Schizosaccharomyces pombe rpb11 DNA-directed RNA polymerase II subunit RPB11

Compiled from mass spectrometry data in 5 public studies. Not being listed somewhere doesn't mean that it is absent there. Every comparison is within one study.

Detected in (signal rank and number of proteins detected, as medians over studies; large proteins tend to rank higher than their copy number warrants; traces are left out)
cultured cells; #1400 of 2400 (3 studies, 1300 to 1400)

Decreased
thiamine (4 h, slp1 repression) vs 0 h, in fission yeast p41-nmt1:slp1 cells grown in EMM: 1.6-fold (n=4)
thiamine (5 h, slp1 repression) vs 0 h, in fission yeast p41-nmt1:slp1 cells grown in EMM: 1.7-fold (n=4)
thiamine (6 h, slp1 repression) vs 0 h, in fission yeast p41-nmt1:slp1 cells grown in EMM: 2-fold (n=4)
phosphate-free medium for 12 h vs before starvation, in Schizosaccharomyces pombe whole-cell lysates: 1.4-fold
phosphate-free medium for 24 h vs before starvation, in Schizosaccharomyces pombe whole-cell lysates: 1.6-fold

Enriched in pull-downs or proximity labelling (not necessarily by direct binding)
GFP-CENP-A (Cnp1) pull-down vs untagged control, in anti-GFP pull-downs of MNase-solubilized chromatin from fission yeast cells: 7.7-fold (n=4)